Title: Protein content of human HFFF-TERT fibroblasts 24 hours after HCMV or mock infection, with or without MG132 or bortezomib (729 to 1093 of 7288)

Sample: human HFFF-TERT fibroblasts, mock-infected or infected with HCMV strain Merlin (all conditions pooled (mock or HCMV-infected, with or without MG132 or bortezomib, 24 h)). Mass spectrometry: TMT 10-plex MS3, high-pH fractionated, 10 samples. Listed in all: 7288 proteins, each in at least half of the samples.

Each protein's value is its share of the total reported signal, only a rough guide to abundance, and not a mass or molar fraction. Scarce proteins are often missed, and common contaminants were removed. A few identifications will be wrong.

- DDX46 – Probable ATP-dependent RNA helicase DDX46 — 0.03%
- DYNC1LI1 – Cytoplasmic dynein 1 light intermediate chain 1 — 0.03%
- PTBP1 – Polypyrimidine tract-binding protein 1 — 0.03%
- NOP56 – Nucleolar protein 56 — 0.03%
- EIF2A – Eukaryotic translation initiation factor 2A — 0.03%
- SEPTIN11 – Septin-11 — 0.03%
- SH3GL1 – Endophilin-A2 — 0.03%
- RHOC – Rho-related GTP-binding protein RhoC — 0.03%
- TRIO – Triple functional domain protein — 0.03%
- TRIP12 – E3 ubiquitin-protein ligase TRIP12 — 0.03%
- ZNF638 – Zinc finger protein 638 — 0.03%
- QARS1 – Glutamine--tRNA ligase — 0.03%
- PCM1 – Pericentriolar material 1 protein — 0.03%
- MIA3 – Transport and Golgi organization protein 1 homolog — 0.03%
- ITPR3 – Inositol 1,4,5-trisphosphate-gated calcium channel ITPR3 — 0.03%
- S100A4 – Protein S100-A4 — 0.03%
- PUF60 – Poly(U)-binding-splicing factor PUF60 — 0.03%
- PSME1 – Proteasome activator complex subunit 1 — 0.03%
- CHMP4B – Charged multivesicular body protein 4b — 0.03%
- EDC4 – Enhancer of mRNA-decapping protein 4 — 0.03%
- SNRNP70 – U1 small nuclear ribonucleoprotein 70 kDa — 0.03%
- OPA1 – Dynamin-like GTPase OPA1, mitochondrial — 0.03%
- HSPA6 – Heat shock 70 kDa protein 6 — 0.03%
- ACTR2 – Actin-related protein 2 — 0.029%
- IGF2BP2 – Insulin-like growth factor 2 mRNA-binding protein 2 — 0.029%
- BOD1L1 – Biorientation of chromosomes in cell division protein 1-like 1 — 0.029%
- HPCA – Neuron-specific calcium-binding protein hippocalcin — 0.029%
- EPS15L1 – Epidermal growth factor receptor substrate 15-like 1 — 0.029%
- VBP1 – Prefoldin subunit 3 — 0.029%
- ERLIN1 – Erlin-1 — 0.029%
- NSUN2 – RNA cytosine C(5)-methyltransferase NSUN2 — 0.029%
- EIF4A3 – Eukaryotic initiation factor 4A-III — 0.029%
- RPS24 – Small ribosomal subunit protein eS24 — 0.029%
- ATP2A3 – Sarcoplasmic/endoplasmic reticulum calcium ATPase 3 — 0.029%
- CDV3 – Protein CDV3 homolog — 0.029%
- KARS1 – Lysine--tRNA ligase — 0.029%
- CCAR1 – Cell division cycle and apoptosis regulator protein 1 — 0.029%
- RBM14 – RNA-binding protein 14 — 0.029%
- RBM25 – RNA-binding protein 25 — 0.029%
- PGK2 – Phosphoglycerate kinase 2 — 0.029%
- SRPRA – Signal recognition particle receptor subunit alpha — 0.029%
- ARHGAP5 – Rho GTPase-activating protein 5 — 0.029%
- ASCC3 – Activating signal cointegrator 1 complex subunit 3 — 0.029%
- MARS1 – Methionine--tRNA ligase, cytoplasmic — 0.029%
- PYGL – Glycogen phosphorylase, liver form — 0.029%
- INF2 – Inverted formin-2 — 0.029%
- EIF2S1 – Eukaryotic translation initiation factor 2 subunit 1 — 0.029%
- PDLIM5 – PDZ and LIM domain protein 5 — 0.029%
- YLPM1 – YLP motif-containing protein 1 — 0.029%
- PRDX5 – Peroxiredoxin-5, mitochondrial — 0.029%
- DYNC1LI2 – Cytoplasmic dynein 1 light intermediate chain 2 — 0.029%
- VPS13C – Intermembrane lipid transfer protein VPS13C — 0.029%
- VPS35 – Vacuolar protein sorting-associated protein 35 — 0.029%
- MCM3 – DNA replication licensing factor MCM3 — 0.029%
- RAB5C – Ras-related protein Rab-5C — 0.029%
- HNRNPUL1 – Heterogeneous nuclear ribonucleoprotein U-like protein 1 — 0.029%
- STT3A – Dolichyl-diphosphooligosaccharide--protein glycosyltransferase subunit STT3A — 0.028%
- ACTR3 – Actin-related protein 3 — 0.028%
- PLXNB2 – Plexin-B2 — 0.028%
- SH3PXD2B – SH3 and PX domain-containing protein 2B — 0.028%
- SNX1 – Sorting nexin-1 — 0.028%
- SCIN – Scinderin — 0.028%
- PICALM – Phosphatidylinositol-binding clathrin assembly protein — 0.028%
- USP15 – Ubiquitin carboxyl-terminal hydrolase 15 — 0.028%
- SLC25A3 – Solute carrier family 25 member 3 — 0.028%
- PTPN23 – Tyrosine-protein phosphatase non-receptor type 23 — 0.028%
- PHB1 – Prohibitin 1 — 0.028%
- HARS1 – Histidine--tRNA ligase, cytoplasmic — 0.028%
- SEPTIN8 – Septin-8 — 0.028%
- NANS – N-acetylneuraminate-9-phosphate synthase — 0.028%
- USP47 – Ubiquitin carboxyl-terminal hydrolase 47 — 0.028%
- ETF1 – Eukaryotic peptide chain release factor subunit 1 — 0.028%
- POLR2B – DNA-directed RNA polymerase II subunit RPB2 — 0.028%
- RAB3GAP2 – Rab3 GTPase-activating protein non-catalytic subunit — 0.028%
- VAPA – Vesicle-associated membrane protein-associated protein A — 0.028%
- XRN2 – 5'-3' exoribonuclease 2 — 0.028%
- SLC3A2 – Amino acid transporter heavy chain SLC3A2 — 0.028%
- PRDX2 – Peroxiredoxin-2 — 0.028%
- COPS2 – COP9 signalosome complex subunit 2 — 0.028%
- EHD3 – EH domain-containing protein 3 — 0.028%
- CRABP2 – Cellular retinoic acid-binding protein 2 — 0.028%
- ATP6V1A – V-type proton ATPase catalytic subunit A — 0.028%
- EIF3J – Eukaryotic translation initiation factor 3 subunit J — 0.028%
- LGALS3 – Galectin-3 — 0.028%
- FHL2 – Four and a half LIM domains protein 2 — 0.028%
- RPS18 – Small ribosomal subunit protein uS13 — 0.028%
- NCKAP1 – Nck-associated protein 1 — 0.028%
- SPATS2L – SPATS2-like protein — 0.028%
- SEC24C – Protein transport protein Sec24C — 0.028%
- RTRAF – RNA transcription, translation and transport factor protein — 0.028%
- LTA4H – Leukotriene A-4 hydrolase — 0.028%
- PTK7 – Inactive tyrosine-protein kinase 7 — 0.027%
- DNAJC10 – DnaJ homolog subfamily C member 10 — 0.027%
- ERLIN2 – Erlin-2 — 0.027%
- ST13P5 – Putative protein FAM10A5 — 0.027%
- HMGB2 – High mobility group protein B2 — 0.027%
- ZC3HAV1 – Zinc finger CCCH-type antiviral protein 1 — 0.027%
- ACADVL – Very long-chain specific acyl-CoA dehydrogenase, mitochondrial — 0.027%
- ANXA7 – Annexin A7 — 0.027%
- U2SURP – U2 snRNP-associated SURP motif-containing protein — 0.027%
- TRIOBP – TRIO and F-actin-binding protein — 0.027%
- DYNC1I2 – Cytoplasmic dynein 1 intermediate chain 2 — 0.027%
- SMARCA4 – SWI/SNF-related matrix-associated actin-dependent regulator of chromatin subfamily A member 4 — 0.027%
- ETFA – Electron transfer flavoprotein subunit alpha, mitochondrial — 0.027%
- RPL23 – Large ribosomal subunit protein uL14 — 0.027%
- DCTN2 – Dynactin subunit 2 — 0.027%
- UQCRC2 – Cytochrome b-c1 complex subunit 2, mitochondrial — 0.027%
- NUTF2 – Nuclear transport factor 2 — 0.027%
- GCC2 – GRIP and coiled-coil domain-containing protein 2 — 0.027%
- OAT – Ornithine aminotransferase, mitochondrial — 0.027%
- ATP2B2 – Plasma membrane calcium-transporting ATPase 2 — 0.027%
- IFIT2 – Interferon-induced protein with tetratricopeptide repeats 2 — 0.027%
- EHBP1 – EH domain-binding protein 1 — 0.027%
- API5 – Apoptosis inhibitor 5 — 0.027%
- ECHS1 – Enoyl-CoA hydratase, mitochondrial — 0.027%
- OS9 – Protein OS-9 — 0.027%
- NUCB1 – Nucleobindin-1 — 0.027%
- ZC3H15 – Zinc finger CCCH domain-containing protein 15 — 0.027%
- FLOT1 – Flotillin-1 — 0.027%
- RPL18 – Large ribosomal subunit protein eL18 — 0.027%
- WNK1 – Serine/threonine-protein kinase WNK1 — 0.027%
- MRPL39 – Large ribosomal subunit protein mL39 — 0.027%
- ARPC1B – Actin-related protein 2/3 complex subunit 1B — 0.027%
- SUCLG2 – Succinate--CoA ligase [GDP-forming] subunit beta, mitochondrial — 0.027%
- STAT6 – Signal transducer and activator of transcription 6 — 0.027%
- MCM2 – DNA replication licensing factor MCM2 — 0.027%
- RPA1 – Replication protein A 70 kDa DNA-binding subunit — 0.027%
- RPL37A – Large ribosomal subunit protein eL43 — 0.027%
- SOD2 – Superoxide dismutase [Mn], mitochondrial — 0.027%
- ZFR – Zinc finger RNA-binding protein — 0.027%
- ARHGDIA – Rho GDP-dissociation inhibitor 1 — 0.027%
- RPS8 – Small ribosomal subunit protein eS8 — 0.027%
- PGM3 – Phosphoacetylglucosamine mutase — 0.027%
- COPS4 – COP9 signalosome complex subunit 4 — 0.027%
- PCBP1 – Poly(rC)-binding protein 1 — 0.026%
- CDC42 – Cell division control protein 42 homolog — 0.026%
- CDC42BPB – Serine/threonine-protein kinase MRCK beta — 0.026%
- ANXA11 – Annexin A11 — 0.026%
- DDX24 – ATP-dependent RNA helicase DDX24 — 0.026%
- DDT – D-dopachrome decarboxylase — 0.026%
- NDUFS1 – NADH-ubiquinone oxidoreductase 75 kDa subunit, mitochondrial — 0.026%
- ERH – Enhancer of rudimentary homolog — 0.026%
- PLOD2 – Procollagen-lysine,2-oxoglutarate 5-dioxygenase 2 — 0.026%
- HTATSF1 – 17S U2 SnRNP complex component HTATSF1 — 0.026%
- GOPC – Golgi-associated PDZ and coiled-coil motif-containing protein — 0.026%
- TXLNA – Alpha-taxilin — 0.026%
- GTPBP4 – GTP-binding protein 4 — 0.026%
- SRP9 – Signal recognition particle 9 kDa protein — 0.026%
- FLOT2 – Flotillin-2 — 0.026%
- IARS2 – Isoleucine--tRNA ligase, mitochondrial — 0.026%
- DDX23 – Probable ATP-dependent RNA helicase DDX23 — 0.026%
- ARHGAP35 – Rho GTPase-activating protein 35 — 0.026%
- PSMA2 – Proteasome subunit alpha type-2 — 0.026%
- SNW1 – SNW domain-containing protein 1 — 0.026%
- EIF3F – Eukaryotic translation initiation factor 3 subunit F — 0.026%
- CTNNB1 – Catenin beta-1 — 0.026%
- RPSA – Small ribosomal subunit protein uS2 — 0.026%
- COL3A1 – Collagen alpha-1(III) chain — 0.026%
- ANKHD1 – Ankyrin repeat and KH domain-containing protein 1 — 0.026%
- ACOT7 – Cytosolic acyl coenzyme A thioester hydrolase — 0.026%
- EPS15 – Epidermal growth factor receptor substrate 15 — 0.026%
- PRKAR2A – cAMP-dependent protein kinase type II-alpha regulatory subunit — 0.026%
- UNC45A – Protein unc-45 homolog A — 0.026%
- NF1 – Neurofibromin — 0.026%
- PHPT1 – 14 kDa phosphohistidine phosphatase — 0.026%
- SPCS2 – Signal peptidase complex subunit 2 — 0.026%
- ADD1 – Alpha-adducin — 0.026%
- MSH2 – DNA mismatch repair protein Msh2 — 0.026%
- DOCK10 – Dedicator of cytokinesis protein 10 — 0.026%
- PAK2 – Serine/threonine-protein kinase PAK 2 — 0.026%
- PHB2 – Prohibitin-2 — 0.026%
- TRIM25 – E3 ubiquitin/ISG15 ligase TRIM25 — 0.026%
- UL122 – Viral transcription factor IE2 from Human cytomegalovirus — 0.026%
- NOP58 – Nucleolar protein 58 — 0.026%
- GLRX3 – Glutaredoxin-3 — 0.026%
- CDC5L – Cell division cycle 5-like protein — 0.026%
- PCBP3 – Poly(rC)-binding protein 3 — 0.026%
- TMOD3 – Tropomodulin-3 — 0.026%
- NT5E – 5'-nucleotidase — 0.026%
- SAR1B – Small COPII coat GTPase SAR1B — 0.026%
- APPL2 – DCC-interacting protein 13-beta — 0.026%
- RABEP1 – Rab GTPase-binding effector protein 1 — 0.026%
- CHORDC1 – Cysteine and histidine-rich domain-containing protein 1 — 0.026%
- PES1 – Pescadillo homolog — 0.026%
- ENAH – Protein enabled homolog — 0.026%
- RPL29 – Large ribosomal subunit protein eL29 — 0.025%
- PAICS – Bifunctional phosphoribosylaminoimidazole carboxylase/phosphoribosylaminoimidazole succinocarboxamide synthetase — 0.025%
- DNAJC3 – DnaJ homolog subfamily C member 3 — 0.025%
- SON – Protein SON — 0.025%
- CAMK2D – Calcium/calmodulin-dependent protein kinase type II subunit delta — 0.025%
- BIN1 – Myc box-dependent-interacting protein 1 — 0.025%
- KANK2 – KN motif and ankyrin repeat domain-containing protein 2 — 0.025%
- NUCB2 – Nucleobindin-2 — 0.025%
- RPLP2 – Large ribosomal subunit protein P2 — 0.025%
- RNF20 – E3 ubiquitin-protein ligase BRE1A — 0.025%
- ATAD3B – ATPase family AAA domain-containing protein 3B — 0.025%
- KIAA1217 – Sickle tail protein homolog — 0.025%
- PRMT1 – Protein arginine N-methyltransferase 1 — 0.025%
- MYO1E – Unconventional myosin-Ie — 0.025%
- SUB1 – Activated RNA polymerase II transcriptional coactivator p15 — 0.025%
- SMC4 – Structural maintenance of chromosomes protein 4 — 0.025%
- MRC2 – C-type mannose receptor 2 — 0.025%
- EPS8 – Epidermal growth factor receptor kinase substrate 8 — 0.025%
- VDAC3 – Non-selective voltage-gated ion channel VDAC3 — 0.025%
- PCK2 – Phosphoenolpyruvate carboxykinase [GTP], mitochondrial — 0.025%
- PSPC1 – Paraspeckle component 1 — 0.025%
- IGF2BP1 – Insulin-like growth factor 2 mRNA-binding protein 1 — 0.025%
- PSMD13 – 26S proteasome non-ATPase regulatory subunit 13 — 0.025%
- LTN1 – E3 ubiquitin-protein ligase listerin — 0.025%
- TMF1 – TATA element modulatory factor — 0.025%
- COLGALT1 – Procollagen galactosyltransferase 1 — 0.025%
- YBX1 – Y-box-binding protein 1 — 0.025%
- BMS1 – Ribosome biogenesis protein BMS1 homolog — 0.025%
- NFKB1 – Nuclear factor NF-kappa-B p105 subunit — 0.025%
- LIMS1 – LIM and senescent cell antigen-like-containing domain protein 1 — 0.025%
- DHX30 – ATP-dependent RNA helicase DHX30 — 0.025%
- SEC63 – Translocation protein SEC63 homolog — 0.025%
- HSD17B10 – 3-hydroxyacyl-CoA dehydrogenase type-2 — 0.025%
- CUL3 – Cullin-3 — 0.025%
- ARHGEF1 – Rho guanine nucleotide exchange factor 1 — 0.025%
- APEX1 – DNA repair nuclease/redox regulator APEX1 — 0.025%
- RPS15 – Small ribosomal subunit protein uS19 — 0.025%
- ARPC5 – Actin-related protein 2/3 complex subunit 5 — 0.025%
- CHCHD3 – MICOS complex subunit MIC19 — 0.025%
- TUBB1 – Tubulin beta-1 chain — 0.025%
- ALDH9A1 – 4-trimethylaminobutyraldehyde dehydrogenase — 0.025%
- FARSB – Phenylalanine--tRNA ligase beta subunit — 0.025%
- KLC2 – Kinesin light chain 2 — 0.025%
- UTP20 – Small subunit processome component 20 homolog — 0.025%
- SAFB2 – Scaffold attachment factor B2 — 0.025%
- EIF4E – Eukaryotic translation initiation factor 4E — 0.025%
- ERP44 – Endoplasmic reticulum resident protein 44 — 0.025%
- CS – Citrate synthase, mitochondrial — 0.025%
- FNDC3A – Fibronectin type-III domain-containing protein 3A — 0.024%
- RBM4 – RNA-binding protein 4 — 0.024%
- DNM2 – Dynamin-2 — 0.024%
- DBI – Acyl-CoA-binding protein — 0.024%
- ELAVL1 – ELAV-like protein 1 — 0.024%
- HDAC2 – Histone deacetylase 2 — 0.024%
- RPL12 – Large ribosomal subunit protein uL11 — 0.024%
- RBBP7 – Histone-binding protein RBBP7 — 0.024%
- CD63 – CD63 antigen — 0.024%
- PRPF3 – U4/U6 small nuclear ribonucleoprotein Prp3 — 0.024%
- CYCS – Cytochrome c — 0.024%
- TOR1AIP1 – Torsin-1A-interacting protein 1 — 0.024%
- SPTLC1 – Serine palmitoyltransferase 1 — 0.024%
- RPS26 – Small ribosomal subunit protein eS26 — 0.024%
- GBP1 – Guanylate-binding protein 1 — 0.024%
- MAPK1 – Mitogen-activated protein kinase 1 — 0.024%
- EIF4G3 – Eukaryotic translation initiation factor 4 gamma 3 — 0.024%
- CPNE3 – Copine-3 — 0.024%
- CDC42BPA – Serine/threonine-protein kinase MRCK alpha — 0.024%
- BPTF – Nucleosome-remodeling factor subunit BPTF — 0.024%
- SUGT1 – Protein SGT1 homolog — 0.024%
- ATXN2 – Ataxin-2 — 0.024%
- GLO1 – Lactoylglutathione lyase — 0.024%
- PAPSS2 – Bifunctional 3'-phosphoadenosine 5'-phosphosulfate synthase 2 — 0.024%
- PKN2 – Serine/threonine-protein kinase N2 — 0.024%
- LAMB2 – Laminin subunit beta-2 — 0.024%
- PLOD1 – Procollagen-lysine,2-oxoglutarate 5-dioxygenase 1 — 0.024%
- TOP2A – DNA topoisomerase 2-alpha — 0.024%
- UBE2O – (E3-independent) E2 ubiquitin-conjugating enzyme — 0.024%
- HBS1L – HBS1-like protein — 0.024%
- TPD52L2 – Tumor protein D54 — 0.024%
- MYH14 – Myosin-14 — 0.024%
- SART1 – U4/U6.U5 tri-snRNP-associated protein 1 — 0.024%
- SARNP – SAP domain-containing ribonucleoprotein — 0.024%
- RIF1 – Telomere-associated protein RIF1 — 0.024%
- RHOA – Transforming protein RhoA — 0.024%
- MAPRE1 – Microtubule-associated protein RP/EB family member 1 — 0.024%
- SF1 – Splicing factor 1 — 0.024%
- AKAP9 – A-kinase anchor protein 9 — 0.024%
- RNPEP – Aminopeptidase B — 0.024%
- SUN2 – SUN domain-containing protein 2 — 0.024%
- GSTM1 – Glutathione S-transferase Mu 1 — 0.024%
- SCFD1 – Sec1 family domain-containing protein 1 — 0.024%
- DNM3 – Dynamin-3 — 0.024%
- PPP1CA – Serine/threonine-protein phosphatase PP1-alpha catalytic subunit — 0.024%
- DGKA – Diacylglycerol kinase alpha — 0.024%
- PPP1R10 – Serine/threonine-protein phosphatase 1 regulatory subunit 10 — 0.024%
- SQSTM1 – Sequestosome-1 — 0.024%
- WASHC5 – WASH complex subunit 5 — 0.023%
- MTREX – Exosome RNA helicase MTR4 — 0.023%
- DIDO1 – Death-inducer obliterator 1 — 0.023%
- PTMA – Prothymosin alpha — 0.023%
- COPS5 – COP9 signalosome complex subunit 5 — 0.023%
- ADSS2 – Adenylosuccinate synthetase isozyme 2 — 0.023%
- SMARCA5 – SWI/SNF-related matrix-associated actin-dependent regulator of chromatin subfamily A member 5 — 0.023%
- RPS14 – Small ribosomal subunit protein uS11 — 0.023%
- SPART – Spartin — 0.023%
- TGFB1I1 – Transforming growth factor beta-1-induced transcript 1 protein — 0.023%
- PSMD4 – 26S proteasome non-ATPase regulatory subunit 4 — 0.023%
- ATL3 – Atlastin-3 — 0.023%
- DNAJB4 – DnaJ homolog subfamily B member 4 — 0.023%
- CNP – 2',3'-cyclic-nucleotide 3'-phosphodiesterase — 0.023%
- FMC1 – Protein FMC1 homolog — 0.023%
- CBR3 – Carbonyl reductase [NADPH] 3 — 0.023%
- RPS15A – Small ribosomal subunit protein uS8 — 0.023%
- AK2 – Adenylate kinase 2, mitochondrial — 0.023%
- EXOC7 – Exocyst complex component 7 — 0.023%
- RBM28 – RNA-binding protein 28 — 0.023%
- OSBP – Oxysterol-binding protein 1 — 0.023%
- LONP1 – Lon protease homolog, mitochondrial — 0.023%
- PXN – Paxillin — 0.023%
- PTMS – Parathymosin — 0.023%
- LMCD1 – LIM and cysteine-rich domains protein 1 — 0.023%
- CHD3 – Chromodomain-helicase-DNA-binding protein 3 — 0.023%
- FBL – rRNA 2'-O-methyltransferase fibrillarin — 0.023%
- FAM120A – Constitutive coactivator of PPAR-gamma-like protein 1 — 0.023%
- NEK9 – Serine/threonine-protein kinase Nek9 — 0.023%
- RBM39 – RNA-binding protein 39 — 0.023%
- TMEM43 – Transmembrane protein 43 — 0.023%
- GBF1 – Golgi-specific brefeldin A-resistance guanine nucleotide exchange factor 1 — 0.023%
- UTP14A – U3 small nucleolar RNA-associated protein 14 homolog A — 0.023%
- PITPNB – Phosphatidylinositol transfer protein beta isoform — 0.023%
- DLG5 – Disks large homolog 5 — 0.023%
- RABGAP1 – Rab GTPase-activating protein 1 — 0.023%
- DPP3 – Dipeptidyl peptidase 3 — 0.023%
- DBNL – Drebrin-like protein — 0.023%
- NUP93 – Nuclear pore complex protein Nup93 — 0.023%
- HEBP1 – Heme-binding protein 1 — 0.023%
- GSTK1 – Glutathione S-transferase kappa 1 — 0.023%
- COPS3 – COP9 signalosome complex subunit 3 — 0.023%
- RCN2 – Reticulocalbin-2 — 0.023%
- MYCBP2 – E3 ubiquitin-protein ligase MYCBP2 — 0.023%
- AP1G1 – AP-1 complex subunit gamma-1 — 0.023%
- SHMT2 – Serine hydroxymethyltransferase, mitochondrial — 0.023%
- ATP6V1C1 – V-type proton ATPase subunit C 1 — 0.023%
- PSIP1 – PC4 and SFRS1-interacting protein — 0.023%
- ANKFY1 – Rabankyrin-5 — 0.022%
- DDX27 – Probable ATP-dependent RNA helicase DDX27 — 0.022%
- FTSJ3 – pre-rRNA 2'-O-ribose RNA methyltransferase FTSJ3 — 0.022%
- GREM1 – Gremlin-1 — 0.022%
- NNMT – Nicotinamide N-methyltransferase — 0.022%
- TFG – Protein TFG — 0.022%
- LTBP1 – Latent-transforming growth factor beta-binding protein 1 — 0.022%
- ARFGAP3 – ADP-ribosylation factor GTPase-activating protein 3 — 0.022%
- IRS1 – Protein IRS1 from Human cytomegalovirus — 0.022%
- DHX29 – ATP-dependent RNA helicase DHX29 — 0.022%
- RPL36AL – Ribosomal protein eL42-like — 0.022%
- CYB5R3 – NADH-cytochrome b5 reductase 3 — 0.022%
- BIRC6 – Dual E2 ubiquitin-conjugating enzyme/E3 ubiquitin-protein ligase BIRC6 — 0.022%
- ERO1A – ERO1-like protein alpha — 0.022%
- GSTM3 – Glutathione S-transferase Mu 3 — 0.022%
- IPO7 – Importin-7 — 0.022%
- TMED9 – Transmembrane emp24 domain-containing protein 9 — 0.022%
- PSMA3 – Proteasome subunit alpha type-3 — 0.022%
- AP2A2 – AP-2 complex subunit alpha-2 — 0.022%
- NAV1 – Neuron navigator 1 — 0.022%
- ZPR1 – Zinc finger protein ZPR1 — 0.022%
- ELP1 – Elongator complex protein 1 — 0.022%
- ARF3 – ADP-ribosylation factor 3 — 0.022%
- CUL1 – Cullin-1 — 0.022%
- MTHFD2 – Bifunctional methylenetetrahydrofolate dehydrogenase/cyclohydrolase, mitochondrial — 0.022%
- KIF2A – Kinesin-like protein KIF2A — 0.022%
- PPP1R18 – Phostensin — 0.022%
- STMN1 – Stathmin — 0.022%
- BANF1 – Barrier-to-autointegration factor — 0.022%
- PHF3 – PHD finger protein 3 — 0.022%
- TAF15 – TATA-binding protein-associated factor 2N — 0.022%
- CNBP – CCHC-type zinc finger nucleic acid binding protein — 0.022%
- XPNPEP1 – Xaa-Pro aminopeptidase 1 — 0.022%
- DNAJC8 – DnaJ homolog subfamily C member 8 — 0.022%
- SRSF1 – Serine/arginine-rich splicing factor 1 — 0.022%
- ACO1 – Cytoplasmic aconitate hydratase — 0.022%